Nucleoside diphosphate kinase A (NME1), Canis lupus [A0A5F4BS34]

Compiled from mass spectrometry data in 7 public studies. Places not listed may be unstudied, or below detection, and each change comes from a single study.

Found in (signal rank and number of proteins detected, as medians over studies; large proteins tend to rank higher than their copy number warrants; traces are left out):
MDCK cells  no. 93 of 740 (1 study)
endothelial colony-forming cells  no. 470 of 7200 (1 study)
SI-6 cells (Canis lupus familiaris with Influenza A virus)  no. 200 of 1300 (1 study)
MDCK cells (Canis lupus familiaris with Influenza A virus)  no. 220 of 1300 (1 study)
mammary tumor  no. 350 of 2000 (1 study)

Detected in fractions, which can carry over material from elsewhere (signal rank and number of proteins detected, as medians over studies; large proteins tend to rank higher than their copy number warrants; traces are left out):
adipose-derived mesenchymal stem cells, culture medium  no. 110 of 580 (2 studies, 92 to 120)
distal colon, mucus  no. 400 of 3600 (1 study)
cecum, mucus  no. 380 of 2700 (1 study)
ileum, mucus  no. 430 of 3100 (1 study)
jejunum, mucus  no. 500 of 3500 (1 study)
proximal colon, mucus  no. 500 of 3200 (1 study)
duodenum, mucus  no. 580 of 3300 (1 study)